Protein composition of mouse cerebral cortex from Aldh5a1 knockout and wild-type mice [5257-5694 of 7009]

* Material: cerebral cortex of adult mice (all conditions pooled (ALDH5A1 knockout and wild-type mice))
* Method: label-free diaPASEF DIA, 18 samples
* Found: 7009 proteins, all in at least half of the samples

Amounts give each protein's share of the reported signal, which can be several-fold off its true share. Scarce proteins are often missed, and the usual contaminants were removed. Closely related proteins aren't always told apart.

* Fbxo4 F-box only protein 4: 18 ppm, seen in 15 of 18
* Mdga1 MAM domain-containing glycosylphosphatidylinositol anchor protein 1: 18 ppm
* Rabep2 Rab GTPase-binding effector protein 2: 18 ppm
* Cep41 Centrosomal protein of 41 kDa: 18 ppm
* Mad1l1 Mitotic spindle assembly checkpoint protein MAD1: 18 ppm
* Mtr Methionine synthase: 18 ppm, seen in 17 of 18
* Faim Fas apoptotic inhibitory molecule 1: 18 ppm
* Mfsd6 Major facilitator superfamily domain-containing protein 6: 18 ppm
* Ankrd40 Ankyrin repeat domain-containing protein 40: 18 ppm
* Serpine2 Glia-derived nexin: 18 ppm
* Ptpn4 Tyrosine-protein phosphatase non-receptor type 4: 18 ppm
* Golph3 Golgi phosphoprotein 3: 18 ppm
* Mea1 Male-enhanced antigen 1: 18 ppm, seen in 17 of 18
* Ankrd28 Serine/threonine-protein phosphatase 6 regulatory ankyrin repeat subunit A: 18 ppm
* Glra2 Glycine receptor subunit alpha-2: 18 ppm, seen in 17 of 18
* Ca14 Carbonic anhydrase 14: 18 ppm, seen in 9 of 18
* Cog8 Conserved oligomeric Golgi complex subunit 8: 18 ppm
* Trak1 Trafficking kinesin-binding protein 1: 18 ppm
* Slit2 Slit homolog 2 protein: 18 ppm
* Slc25a24 Mitochondrial adenyl nucleotide antiporter SLC25A24: 18 ppm, seen in 17 of 18
* Rpa3 Replication protein A 14 kDa subunit: 18 ppm
* Tubgcp2 Gamma-tubulin complex component 2: 18 ppm
* Lrfn1 Leucine-rich repeat and fibronectin type III domain-containing protein 1: 18 ppm
* Ppp1r3d Protein phosphatase 1 regulatory subunit: 18 ppm
* Ift122 Intraflagellar transport protein 122 homolog: 18 ppm
* Ankrd63 Ankyrin repeat domain-containing protein 63: 18 ppm, seen in 17 of 18
* Tmem198 Transmembrane protein 198: 18 ppm
* Rab3ip RAB3A interacting protein: 18 ppm
* Nmnat2 Nicotinamide/nicotinic acid mononucleotide adenylyltransferase 2: 18 ppm
* Micos10 MICOS complex subunit Mic10: 18 ppm
* Zer1 Protein zer-1 homolog: 18 ppm
* Cpm Carboxypeptidase M: 18 ppm
* Trerf1 Transcriptional-regulating factor 1: 18 ppm, seen in 15 of 18
* Arhgef10l Rho guanine nucleotide exchange factor 10-like protein: 18 ppm
* Abca2 ATP-binding cassette sub-family A member 2: 18 ppm
* Gabra2 Gamma-aminobutyric acid receptor subunit alpha-2: 18 ppm
* Mest Mesoderm-specific transcript protein: 18 ppm, seen in 10 of 18
* Rps6ka5 Ribosomal protein S6 kinase alpha-5: 18 ppm
* Tspan14 Tetraspanin-14: 18 ppm
* Slc25a44 Solute carrier family 25 member 44: 18 ppm
* Trmt2a tRNA (uracil-5-)-methyltransferase homolog A: 18 ppm, seen in 15 of 18
* Bloc1s2 Biogenesis of lysosome-related organelles complex 1 subunit 2: 18 ppm
* Unc5c Netrin receptor UNC5C: 18 ppm
* Erbb4 Receptor tyrosine-protein kinase erbB-4: 18 ppm
* Pdlim3 PDZ and LIM domain protein 3: 18 ppm
* Tbc1d25 TBC1 domain family member 25: 18 ppm
* Trip4 Activating signal cointegrator 1: 18 ppm
* Lama2 Laminin subunit alpha-2: 18 ppm
* Bop1 Ribosome biogenesis protein BOP1: 18 ppm
* Maz Myc-associated zinc finger protein: 18 ppm, seen in 15 of 18
* Pcmtd1 Protein-L-isoaspartate O-methyltransferase domain-containing protein 1: 18 ppm
* Ralgps1 Ras-specific guanine nucleotide-releasing factor RalGPS1: 18 ppm
* Arih2 E3 ubiquitin-protein ligase ARIH2: 18 ppm
* Fermt3 Fermitin family homolog 3: 18 ppm
* Shf Src homology 2 domain containing F: 18 ppm
* Tmem143 Transmembrane protein 143: 18 ppm
* Phkb Phosphorylase b kinase regulatory subunit beta: 18 ppm
* Tlk2 non-specific serine/threonine protein kinase: 18 ppm
* Arl5a ADP-ribosylation factor-like protein 5A: 18 ppm
* Spats2 Spermatogenesis-associated serine-rich protein 2: 18 ppm
* Dnph1 5-hydroxymethyl-dUMP N-hydrolase: 18 ppm
* Aldh1a2 Retinal dehydrogenase 2: 18 ppm
* Ano8 Anoctamin-8: 18 ppm
* Ogfod1 Prolyl 3-hydroxylase OGFOD1: 18 ppm
* Nadk NAD kinase: 18 ppm
* Ankle2 Ankyrin repeat and LEM domain-containing protein 2: 18 ppm
* Cog3 Conserved oligomeric Golgi complex subunit 3: 18 ppm
* Shisa6 Protein shisa-6: 18 ppm
* Sgce Epsilon-sarcoglycan: 18 ppm
* Baz1b Tyrosine-protein kinase BAZ1B: 18 ppm
* Ahsa2 Activator of 90 kDa heat shock protein ATPase homolog 2: 18 ppm
* Usp8 Ubiquitin carboxyl-terminal hydrolase 8: 18 ppm
* Utrn Utrophin: 18 ppm
* Npepl1 Probable aminopeptidase NPEPL1: 18 ppm
* Slc25a14 Brain mitochondrial carrier protein 1: 18 ppm
* Crppa D-ribitol-5-phosphate cytidylyltransferase: 18 ppm
* Fam98c Family with sequence similarity 98, member C: 18 ppm
* Pbx1 Pre-B-cell leukemia transcription factor 1: 18 ppm, seen in 17 of 18
* Lrrc24 Leucine-rich repeat-containing protein 24: 18 ppm
* Nqo1 NAD(P)H dehydrogenase [quinone] 1: 18 ppm
* Wnk3 Serine/threonine-protein kinase WNK3: 18 ppm
* Cdr2l Cerebellar degeneration-related protein 2-like: 18 ppm, seen in 17 of 18
* Stx5 Syntaxin-5: 18 ppm
* Rbm42 RNA-binding protein 42: 18 ppm
* Adcyap1r1 Pituitary adenylate cyclase-activating polypeptide type I receptor: 18 ppm
* Tbl2 Transducin beta-like protein 2: 18 ppm
* Ica1l Islet cell autoantigen 1-like protein: 18 ppm
* Kcnt1 Potassium channel subfamily T member 1: 18 ppm
* Mtrf1l Peptide chain release factor 1-like, mitochondrial: 18 ppm
* Sh2d5 SH2 domain-containing protein 5: 18 ppm
* Stag2 Cohesin subunit SA-2: 18 ppm, seen in 17 of 18
* Kcnb1 Potassium voltage-gated channel subfamily B member 1: 18 ppm
* Ube2g2 Ubiquitin-conjugating enzyme E2 G2: 18 ppm
* Acox3 Peroxisomal acyl-coenzyme A oxidase 3: 18 ppm
* Prex2 Phosphatidylinositol 3,4,5-trisphosphate-dependent Rac exchanger 2 protein: 18 ppm
* Lrrc58 Leucine-rich repeat-containing protein 58: 18 ppm
* Pals1 Protein PALS1: 18 ppm
* Lrrc20 Leucine-rich repeat-containing protein 20: 18 ppm
* Esyt1 Extended synaptotagmin-1: 18 ppm
* Bloc1s1 Biogenesis of lysosome-related organelles complex 1 subunit 1: 18 ppm, seen in 17 of 18
* Fetub Fetuin-B: 18 ppm, seen in 14 of 18
* Gnpat Dihydroxyacetone phosphate acyltransferase: 18 ppm
* Yes1 Tyrosine-protein kinase Yes: 18 ppm
* Chn2 Chimaerin: 18 ppm
* Trmt61a tRNA (adenine(58)-N(1))-methyltransferase catalytic subunit TRMT61A: 18 ppm
* Clec2l C-type lectin domain family 2 member L: 17 ppm, seen in 17 of 18
* Bbs9 Protein PTHB1: 17 ppm
* Tmeff2 Tomoregulin-2: 17 ppm
* Ubxn4 UBX domain-containing protein 4: 17 ppm
* Mical1 [F-actin]-monooxygenase MICAL1: 17 ppm
* Mto1 5-taurinomethyluridine-[tRNA] synthase subunit MTO1, mitochondrial: 17 ppm
* Pex3 Peroxisomal biogenesis factor 3: 17 ppm, seen in 15 of 18
* Sncg Gamma-synuclein: 17 ppm
* Scrib Protein scribble homolog: 17 ppm
* Sorbs3 Vinexin: 17 ppm, seen in 17 of 18
* Nsun2 RNA cytosine C(5)-methyltransferase NSUN2: 17 ppm
* Gfra1 GDNF family receptor alpha-1: 17 ppm
* Kbtbd2 Kelch repeat and BTB domain-containing protein 2: 17 ppm
* Arhgef40 Rho guanine nucleotide exchange factor 40: 17 ppm, seen in 14 of 18
* Phyh Phytanoyl-CoA dioxygenase, peroxisomal: 17 ppm
* Kdm1a Lysine-specific histone demethylase 1A: 17 ppm
* Nelfa Negative elongation factor A: 17 ppm
* Ddn Dendrin: 17 ppm
* Lhfpl3 Lipoma HMGIC fusion partner-like 3: 17 ppm, seen in 13 of 18
* Gprasp1 G-protein coupled receptor-associated sorting protein 1: 17 ppm
* Strip2 Striatin-interacting proteins 2: 17 ppm, seen in 16 of 18
* Rgs20 Regulator of G-protein signaling 20: 17 ppm
* 2310061I04Rik RIKEN cDNA 2310061I04 gene: 17 ppm
* Stard5 StAR-related lipid transfer protein 5: 17 ppm
* Itga7 Integrin alpha-7: 17 ppm
* Fam184a Family with sequence similarity 184, member A: 17 ppm
* Ntaq1 Protein N-terminal glutamine amidohydrolase: 17 ppm
* Rtf1 RNA polymerase-associated protein RTF1 homolog: 17 ppm
* Tbc1d5 TBC1 domain family member 5: 17 ppm
* Usp35 ubiquitinyl hydrolase 1: 17 ppm
* Vcpkmt Protein N-lysine methyltransferase METTL21D: 17 ppm
* Prpf38a Pre-mRNA-splicing factor 38A: 17 ppm
* Fdft1 Squalene synthase: 17 ppm
* Meaf6 Chromatin modification-related protein MEAF6: 17 ppm, seen in 12 of 18
* Trabd TraB domain-containing protein: 17 ppm, seen in 17 of 18
* Hbb-y Hemoglobin subunit epsilon-Y2: 17 ppm, seen in 14 of 18
* Brd3 Bromodomain-containing protein 3: 17 ppm
* Ltn1 E3 ubiquitin-protein ligase listerin: 17 ppm
* Trafd1 TRAF-type zinc finger domain-containing protein 1: 17 ppm
* Usp12 Ubiquitin carboxyl-terminal hydrolase 12: 17 ppm
* Cdkn2aip CDKN2A-interacting protein: 17 ppm
* Epg5 Ectopic P granules protein 5 homolog: 17 ppm
* Trappc14 Trafficking protein particle complex subunit 14: 17 ppm
* Eif2d Eukaryotic translation initiation factor 2D: 17 ppm, seen in 16 of 18
* Wwc1 Protein KIBRA: 17 ppm
* Pter N-acetyltaurine hydrolase: 17 ppm
* Map2k5 Dual specificity mitogen-activated protein kinase kinase 5: 17 ppm
* Fuca1 Tissue alpha-L-fucosidase: 17 ppm, seen in 12 of 18
* Glcci1 Glucocorticoid-induced transcript 1 protein: 17 ppm, seen in 17 of 18
* Q80X32 UPF0461 protein C5orf24 homolog: 17 ppm, seen in 16 of 18
* E9Q3T0: 17 ppm, seen in 11 of 18
* Rnft2 RING finger and transmembrane domain-containing protein 2: 17 ppm
* Tdrd7 Tudor domain-containing protein 7: 17 ppm
* Pde7a High affinity 3',5'-cyclic-AMP phosphodiesterase 7A: 17 ppm
* Pnn Pinin: 17 ppm
* Chtop Chromatin target of PRMT1 protein: 17 ppm
* Jakmip2 Janus kinase and microtubule interacting protein 2: 17 ppm
* Nf2 Merlin: 17 ppm, seen in 17 of 18
* Riok3 Serine/threonine-protein kinase RIO3: 17 ppm, seen in 14 of 18
* Dennd5a DENN domain-containing protein 5A: 17 ppm
* Igfbp4 Insulin-like growth factor-binding protein 4: 17 ppm
* Stau1 Double-stranded RNA-binding protein Staufen homolog 1: 17 ppm
* Sdc4 Syndecan-4: 17 ppm
* Polr3a DNA-directed RNA polymerase subunit: 17 ppm, seen in 17 of 18
* Tmem266 Transmembrane protein 266: 17 ppm, seen in 16 of 18
* Rad21 Double-strand-break repair protein rad21 homolog: 17 ppm
* Usp31 ubiquitinyl hydrolase 1: 17 ppm
* Ncoa7 Nuclear receptor coactivator 7: 17 ppm
* Tubgcp3 Gamma-tubulin complex component 3: 17 ppm
* Wdr81 WD repeat-containing protein 81: 17 ppm
* Ankrd17 Ankyrin repeat domain-containing protein 17: 17 ppm
* Golgb1 Golgin B1: 17 ppm
* Stard10 START domain-containing protein 10: 17 ppm, seen in 17 of 18
* Myof Myoferlin: 17 ppm, seen in 15 of 18
* Bag1 BAG family molecular chaperone regulator 1: 17 ppm
* Sin3b Paired amphipathic helix protein Sin3b: 17 ppm
* Tcaf1 TRPM8 channel-associated factor 1: 17 ppm
* Hdac1 Histone deacetylase 1: 17 ppm
* Prcc Papillary Renal Cell carcinoma (Translocation-associated): 17 ppm
* Pik3cb Phosphatidylinositol 4,5-bisphosphate 3-kinase catalytic subunit beta isoform: 17 ppm
* Tbl3 Transducin beta-like protein 3: 17 ppm
* Adgrg1 Adhesion G-protein coupled receptor G1: 17 ppm
* Psd2 PH and SEC7 domain-containing protein 2: 17 ppm
* Hace1 E3 ubiquitin-protein ligase HACE1: 17 ppm
* Fmnl1 Formin-like protein 1: 17 ppm
* Prickle1 Prickle-like protein 1: 17 ppm
* Sema4d Semaphorin-4D: 17 ppm
* Srpra Signal recognition particle receptor subunit alpha: 17 ppm
* Plaat3 Phospholipase A and acyltransferase 3: 17 ppm, seen in 17 of 18
* Vps9d1 VPS9 domain-containing protein 1: 17 ppm, seen in 17 of 18
* Plat Tissue-type plasminogen activator: 17 ppm, seen in 11 of 18
* Xpo4 Exportin-4: 17 ppm
* Clip4 CAP-Gly domain-containing linker protein 4: 17 ppm
* Npm3 Nucleoplasmin-3: 17 ppm, seen in 17 of 18
* Spryd3 SPRY domain containing 3: 17 ppm
* Stam2 Signal transducing adapter molecule 2: 17 ppm
* Plcd4 1-phosphatidylinositol 4,5-bisphosphate phosphodiesterase delta-4: 17 ppm
* Nphp4 Nephrocystin-4: 17 ppm
* Ppic Peptidyl-prolyl cis-trans isomerase C: 17 ppm, seen in 17 of 18
* Tarbp2 RISC-loading complex subunit TARBP2: 17 ppm
* Tnfaip8l2 Tumor necrosis factor alpha-induced protein 8-like protein 2: 17 ppm, seen in 16 of 18
* Dapk1 Death-associated protein kinase 1: 17 ppm
* Ppil3 Peptidyl-prolyl cis-trans isomerase-like 3: 17 ppm, seen in 15 of 18
* Atg12 Ubiquitin-like protein ATG12: 17 ppm
* Ccdc90b Coiled-coil domain-containing protein 90B, mitochondrial: 17 ppm
* Trrap Transformation/transcription domain-associated protein: 17 ppm
* Hivep2 Transcription factor HIVEP2: 17 ppm, seen in 17 of 18
* Pcdhb9 Protocadherin beta 9: 17 ppm, seen in 16 of 18
* Plcd3 1-phosphatidylinositol 4,5-bisphosphate phosphodiesterase delta-3: 17 ppm
* Slc25a40 Mitochondrial glutathione transporter SLC25A40: 17 ppm, seen in 17 of 18
* Ssbp3 Single-stranded DNA-binding protein 3: 17 ppm
* Pip5k1a Phosphatidylinositol 4-phosphate 5-kinase type-1 alpha: 17 ppm
* Phykpl 5-phosphohydroxy-L-lysine phospho-lyase: 17 ppm, seen in 14 of 18
* C2cd5 C2 domain-containing protein 5: 17 ppm
* Zc3h18 Zinc finger CCCH domain-containing protein 18: 17 ppm
* Rpp14 Hydroxyacyl-thioester dehydratase type 2: 17 ppm, seen in 16 of 18
* Ctc1 CST complex subunit CTC1: 17 ppm
* Ccdc28b Coiled-coil domain-containing protein 28B: 17 ppm
* Gosr2 Golgi SNAP receptor complex member 2: 17 ppm
* Ugcg Ceramide glucosyltransferase: 17 ppm
* Fcgr1 High affinity immunoglobulin gamma Fc receptor I: 17 ppm, seen in 13 of 18
* Lonp2 Lon protease homolog 2, peroxisomal: 17 ppm
* Kifc2 Kinesin-like protein: 17 ppm
* Phlpp2 PH domain leucine-rich repeat-containing protein phosphatase 2: 17 ppm
* Zcchc18 Zinc finger CCHC domain-containing protein 18: 17 ppm
* Coq3 Ubiquinone biosynthesis O-methyltransferase, mitochondrial: 17 ppm
* Cp Ceruloplasmin: 17 ppm
* Gtf3c5 General transcription factor 3C polypeptide 5: 17 ppm, seen in 16 of 18
* Srpk1 SRSF protein kinase 1: 17 ppm
* Q6PIU9 Uncharacterized protein FLJ45252 homolog: 16 ppm
* Kcnj10 ATP-sensitive inward rectifier potassium channel 10: 16 ppm
* Chd5 Chromodomain-helicase-DNA-binding protein 5: 16 ppm, seen in 17 of 18
* Derpc Decreased expression in renal and prostate cancer protein: 16 ppm
* Osbpl3 Oxysterol-binding protein: 16 ppm
* Ormdl3 ORM1-like protein 3: 16 ppm
* Dennd4a DENN domain containing 4A: 16 ppm
* Prom1 Prominin-1: 16 ppm
* Daglb Diacylglycerol lipase-beta: 16 ppm
* Lrp8 Low-density lipoprotein receptor-related protein 8: 16 ppm
* Vps26c Vacuolar protein sorting-associated protein 26C: 16 ppm
* Inf2 Inverted formin-2: 16 ppm
* Pars2 Probable proline--tRNA ligase, mitochondrial: 16 ppm
* Fam107a Actin-associated protein FAM107A: 16 ppm, seen in 17 of 18
* Pogz Pogo transposable element with ZNF domain: 16 ppm
* Usp25 Ubiquitin carboxyl-terminal hydrolase 25: 16 ppm
* Atxn7l3b Ataxin-7-like protein 3B: 16 ppm
* Fbxo42 F-box only protein 42: 16 ppm
* Ppcs Phosphopantothenate--cysteine ligase: 16 ppm, seen in 17 of 18
* Kndc1 Kinase non-catalytic C-lobe domain-containing protein 1: 16 ppm
* Morf4l1 Mortality factor 4-like protein 1: 16 ppm
* Sin3a Paired amphipathic helix protein Sin3a: 16 ppm
* Tbc1d8 TBC1 domain family member 8: 16 ppm, seen in 12 of 18
* Rbm15 RNA-binding protein 15: 16 ppm
* Ddc Aromatic-L-amino-acid decarboxylase: 16 ppm
* Gpx7 Glutathione peroxidase 7: 16 ppm
* Cnot11 CCR4-NOT transcription complex subunit 11: 16 ppm
* Rps6ka2 Ribosomal protein S6 kinase alpha-2: 16 ppm
* Hscb Iron-sulfur cluster co-chaperone protein HscB: 16 ppm
* Slc25a35 Solute carrier family 25 member 35: 16 ppm
* Mvp Major vault protein: 16 ppm, seen in 16 of 18
* Homer3 Homer protein homolog 3: 16 ppm, seen in 16 of 18
* Adgrb2 Adhesion G protein-coupled receptor B2: 16 ppm
* Xpnpep3 Xaa-Pro aminopeptidase 3: 16 ppm
* Edil3 EGF-like repeat and discoidin I-like domain-containing protein 3: 16 ppm
* Os9 Protein OS-9: 16 ppm
* Myo9a Unconventional myosin-IXa: 16 ppm
* Ece1 Endothelin-converting enzyme 1: 16 ppm, seen in 17 of 18
* Sumf1 Formylglycine-generating enzyme: 16 ppm, seen in 17 of 18
* Panx1 Pannexin-1: 16 ppm
* Mthfd2l Bifunctional methylenetetrahydrofolate dehydrogenase/cyclohydrolase 2, mitochondrial: 16 ppm
* Zfp871 Zinc finger protein 871: 16 ppm, seen in 16 of 18
* Sike1 Suppressor of IKBKE 1: 16 ppm
* Cdh20 Cadherin-20: 16 ppm, seen in 16 of 18
* Dph2 2-(3-amino-3-carboxypropyl)histidine synthase subunit 2: 16 ppm
* B630019K06Rik RIKEN cDNA B630019K06 gene: 16 ppm, seen in 17 of 18
* Coq4 Ubiquinone biosynthesis protein COQ4 homolog, mitochondrial: 16 ppm
* Ctps2 CTP synthase 2: 16 ppm
* Uevld Ubiquitin-conjugating enzyme E2 variant 3: 16 ppm
* Spg21 Maspardin: 16 ppm, seen in 17 of 18
* Ugdh UDP-glucose 6-dehydrogenase: 16 ppm
* Thyn1 Thymocyte nuclear protein 1: 16 ppm
* Ca8 Carbonic anhydrase-related protein: 16 ppm
* Senp7 Sentrin-specific protease 7: 16 ppm
* Icmt Protein-S-isoprenylcysteine O-methyltransferase: 16 ppm, seen in 17 of 18
* Nhp2 H/ACA ribonucleoprotein complex subunit 2: 16 ppm
* Ccdc50 Coiled-coil domain-containing protein 50: 16 ppm
* Dnmt1 DNA (cytosine-5)-methyltransferase 1: 16 ppm
* Tfip11 Tuftelin-interacting protein 11: 16 ppm
* Dner Delta and Notch-like epidermal growth factor-related receptor: 16 ppm
* Esrra Steroid hormone receptor ERR1: 16 ppm, seen in 17 of 18
* Nme7 Nucleoside diphosphate kinase homolog 7: 16 ppm
* Wwox WW domain-containing oxidoreductase: 16 ppm
* Mrpl34 Large ribosomal subunit protein bL34m: 16 ppm, seen in 16 of 18
* Nubp1 Cytosolic Fe-S cluster assembly factor NUBP1: 16 ppm
* Tbc1d19 TBC1 domain family, member 19: 16 ppm
* Wdr91 WD repeat-containing protein 91: 16 ppm
* Slco3a1 Solute carrier organic anion transporter family member 3A1: 16 ppm
* Narf Nuclear prelamin A recognition factor: 16 ppm
* Myl12a Myosin, light chain 12A, regulatory, non-sarcomeric: 16 ppm, seen in 15 of 18
* Vps37b Vacuolar protein sorting-associated protein 37B: 16 ppm
* Zdhhc8 Palmitoyltransferase ZDHHC8: 16 ppm
* Arrb2 Beta-arrestin-2: 16 ppm
* Lipe Hormone-sensitive lipase: 16 ppm
* Nr2f1 COUP transcription factor 1: 16 ppm
* Ostf1 Osteoclast-stimulating factor 1: 16 ppm
* Kiaa0319l Dyslexia-associated protein KIAA0319-like protein: 16 ppm
* Cnot6l CCR4-NOT transcription complex subunit 6-like: 16 ppm, seen in 17 of 18
* Tmed1 Transmembrane emp24 domain-containing protein 1: 16 ppm
* Pkn1 Serine/threonine-protein kinase N1: 16 ppm
* Jmjd6 Bifunctional arginine demethylase and lysyl-hydroxylase JMJD6: 16 ppm, seen in 16 of 18
* Rps6kb2 Ribosomal protein S6 kinase beta-2: 16 ppm
* Adnp Activity-dependent neuroprotector homeobox protein: 16 ppm
* Tox4 TOX high mobility group box family member 4: 16 ppm
* Lpp Lipoma-preferred partner homolog: 16 ppm
* Slc6a2 Sodium-dependent noradrenaline transporter: 16 ppm, seen in 15 of 18
* Polr1c DNA-directed RNA polymerases I and III subunit RPAC1: 16 ppm, seen in 17 of 18
* Mtmr6 Phosphatidylinositol-3,5-bisphosphate 3-phosphatase MTMR6: 16 ppm
* Limk1 LIM domain kinase 1: 16 ppm, seen in 17 of 18
* Colgalt1 Procollagen galactosyltransferase 1: 16 ppm, seen in 12 of 18
* Mfge8 Lactadherin: 16 ppm, seen in 17 of 18
* Lpar1 Lysophosphatidic acid receptor 1: 16 ppm
* Osbpl11 Oxysterol-binding protein-related protein 11: 16 ppm
* Abcb10 ATP-binding cassette sub-family B member 10, mitochondrial: 16 ppm, seen in 17 of 18
* Fbxo45 F-box/SPRY domain-containing protein 1: 16 ppm, seen in 17 of 18
* Slc37a4 Solute carrier family 37 (glucose-6-phosphate transporter), member 4: 16 ppm
* Capn1 Calpain-1 catalytic subunit: 16 ppm
* Rfk Riboflavin kinase: 16 ppm
* Lurap1 Leucine rich adaptor protein 1: 16 ppm, seen in 17 of 18
* Mrpl10 Large ribosomal subunit protein uL10m: 16 ppm
* Zng1 Zinc-regulated GTPase metalloprotein activator 1: 16 ppm
* Ppm1k Protein phosphatase Mn(2+)-dependent 1K: 16 ppm
* Dock1 Dedicator of cytokinesis protein 1: 16 ppm
* Nectin2 Nectin-2: 16 ppm
* Rpap3 RNA polymerase II-associated protein 3: 16 ppm
* Flywch1 FLYWCH-type zinc finger-containing protein 1: 16 ppm
* Nfat5 Nuclear factor of activated T-cells 5: 16 ppm
* Dph7 Diphthine methyltransferase: 16 ppm
* Ctcf Transcriptional repressor CTCF: 16 ppm, seen in 17 of 18
* Kng1 Kininogen-1: 16 ppm
* Btbd10 BTB/POZ domain-containing protein 10: 16 ppm, seen in 17 of 18
* Kcnmb4 Calcium-activated potassium channel subunit beta-4: 16 ppm
* Msh2 DNA mismatch repair protein Msh2: 16 ppm
* Nek7 Serine/threonine-protein kinase Nek7: 16 ppm
* Ilkap Integrin-linked kinase-associated serine/threonine phosphatase 2C: 16 ppm
* Ppp1r14b Protein phosphatase 1 regulatory subunit 14B: 16 ppm
* Mtus2 Microtubule-associated tumor suppressor candidate 2 homolog: 16 ppm
* Slc8a3 Sodium/calcium exchanger 3: 16 ppm
* Timmdc1 Complex I assembly factor TIMMDC1, mitochondrial: 16 ppm
* Cyb5r4 Cytochrome b5 reductase 4: 16 ppm
* Fbxw5 F-box/WD repeat-containing protein 5: 16 ppm
* Tmem62 Transmembrane protein 62: 16 ppm, seen in 16 of 18
* Arap2 Arf-GAP with Rho-GAP domain, ANK repeat and PH domain-containing protein 2: 16 ppm
* Tbl1x F-box-like/WD repeat-containing protein TBL1X: 16 ppm
* Bdnf Neurotrophic factor BDNF precursor form: 16 ppm, seen in 12 of 18
* Prrt3 Proline-rich transmembrane protein 3: 16 ppm
* D3Ertd751e UPF0462 protein C4orf33 homolog: 16 ppm
* Ncoa1 Nuclear receptor coactivator 1: 16 ppm
* Polr2j DNA-directed RNA polymerase II subunit RPB11: 16 ppm
* Psmg3 Proteasome assembly chaperone 3: 16 ppm
* Phldb1 Pleckstrin homology-like domain family B member 1: 16 ppm
* Sptlc1 Serine palmitoyltransferase 1: 16 ppm
* Rspry1 RING finger and SPRY domain-containing protein 1: 16 ppm, seen in 16 of 18
* Ift172 Intraflagellar transport protein 172 homolog: 16 ppm
* Mrpl51 Large ribosomal subunit protein mL51: 16 ppm
* Ngly1 Peptide-N(4)-(N-acetyl-beta-glucosaminyl)asparagine amidase: 16 ppm
* Fam114a2 Protein FAM114A2: 16 ppm
* Tafa2 Chemokine-like protein TAFA-2: 16 ppm
* Thnsl2 Threonine synthase-like 2: 16 ppm
* Snn Stannin: 16 ppm
* Tdrd3 Tudor domain-containing protein 3: 16 ppm
* Prkd1 Serine/threonine-protein kinase D1: 16 ppm
* Zc3h14 Zinc finger CCCH domain-containing protein 14: 16 ppm
* Slc5a6 Sodium-dependent multivitamin transporter: 16 ppm, seen in 17 of 18
* Serpinf2 Alpha-2-antiplasmin: 16 ppm
* Ciao3 Cytosolic iron-sulfur assembly component 3: 15 ppm
* Ptpdc1 Protein tyrosine phosphatase domain-containing protein 1: 15 ppm
* Ndfip2 NEDD4 family-interacting protein 2: 15 ppm, seen in 15 of 18
* Syt6 Synaptotagmin-6: 15 ppm
* Tgm2 Protein-glutamine gamma-glutamyltransferase 2: 15 ppm
* Pex1 Peroxisomal ATPase PEX1: 15 ppm
* Wwp1 NEDD4-like E3 ubiquitin-protein ligase WWP1: 15 ppm
* Cyp7b1 Cytochrome P450 7B1: 15 ppm, seen in 17 of 18
* Capn7 Calpain-7: 15 ppm
* Rbm6 RNA binding motif protein 6: 15 ppm
* Fbxw2 F-box/WD repeat-containing protein 2: 15 ppm, seen in 17 of 18
* Nbas Neuroblastoma amplified sequence: 15 ppm
* Kcnh1 Voltage-gated delayed rectifier potassium channel KCNH1: 15 ppm, seen in 17 of 18
* Papss2 Bifunctional 3'-phosphoadenosine 5'-phosphosulfate synthase 2: 15 ppm
* Cpne9 Copine-9: 15 ppm, seen in 16 of 18
* Entpd5 Ectonucleoside triphosphate diphosphohydrolase 5: 15 ppm
* Las1l Ribosomal biogenesis protein LAS1L: 15 ppm
* Iqcb1 IQ calmodulin-binding motif-containing protein 1: 15 ppm
* Frs2 Fibroblast growth factor receptor substrate 2: 15 ppm, seen in 17 of 18
* Igf1r Insulin-like growth factor 1 receptor: 15 ppm
* Exosc10 Exosome complex component 10: 15 ppm
* Myh14 Myosin-14: 15 ppm
* Crhbp Corticotropin-releasing factor-binding protein: 15 ppm
* Ercc4 DNA repair endonuclease XPF: 15 ppm
* Thoc5 THO complex subunit 5 homolog: 15 ppm
* Dpy19l3 Protein C-mannosyl-transferase DPY19L3: 15 ppm
* Herc3 Hect domain and RLD 3: 15 ppm, seen in 17 of 18
* Rbfox1 RNA binding protein fox-1 homolog 1: 15 ppm
* Arl10 ADP-ribosylation factor-like protein 10: 15 ppm, seen in 16 of 18
* Mrs2 Magnesium transporter MRS2 homolog, mitochondrial: 15 ppm, seen in 17 of 18
* Thoc7 THO complex subunit 7 homolog: 15 ppm
* Sgsh Heparan N-sulfatase: 15 ppm, seen in 17 of 18
* Fmod Fibromodulin: 15 ppm
* Ca7 Carbonic anhydrase 7: 15 ppm, seen in 14 of 18
* Adpgk ADP-dependent glucokinase: 15 ppm
* Noct Nocturnin: 15 ppm
* Klhl11 Kelch-like protein 11: 15 ppm, seen in 16 of 18
* Plpp4 Phospholipid phosphatase 4: 15 ppm, seen in 16 of 18
* Cc2d1b Coiled-coil and C2 domain-containing protein 1B: 15 ppm
* Tssc4 U5 small nuclear ribonucleoprotein TSSC4: 15 ppm
* Atp6v0a2 V-type proton ATPase 116 kDa subunit a 2: 15 ppm
* Tmem178a Transmembrane protein 178A: 15 ppm, seen in 16 of 18
* Osbpl10 Oxysterol-binding protein-related protein 10: 15 ppm
* Scap Sterol regulatory element-binding protein cleavage-activating protein: 15 ppm, seen in 17 of 18
* Fam163b Protein FAM163B: 15 ppm, seen in 17 of 18
* Tut7 Terminal uridylyltransferase 7: 15 ppm
* Npr2 Atrial natriuretic peptide receptor 2: 15 ppm, seen in 17 of 18
* Ctdp1 RNA polymerase II subunit A C-terminal domain phosphatase: 15 ppm
* Tspan6 Tetraspanin-6: 15 ppm, seen in 16 of 18
* Tm7sf3 Transmembrane 7 superfamily member 3: 15 ppm, seen in 14 of 18
* Ppp4r2 Serine/threonine-protein phosphatase 4 regulatory subunit 2: 15 ppm
* Lmbrd1 Lysosomal cobalamin transport escort protein LMBD1: 15 ppm, seen in 17 of 18
* Arg2 Arginase-2, mitochondrial: 15 ppm
* Plekho2 Pleckstrin homology domain-containing family O member 2: 15 ppm, seen in 17 of 18
* Unc5a Netrin receptor UNC5A: 15 ppm
* Parl Presenilin-associated rhomboid-like protein, mitochondrial: 15 ppm, seen in 16 of 18
* Bad Bcl2-associated agonist of cell death: 15 ppm, seen in 16 of 18
* Mapkap1 Target of rapamycin complex 2 subunit MAPKAP1: 15 ppm
* Samd4b Sterile alpha motif domain containing 4B: 15 ppm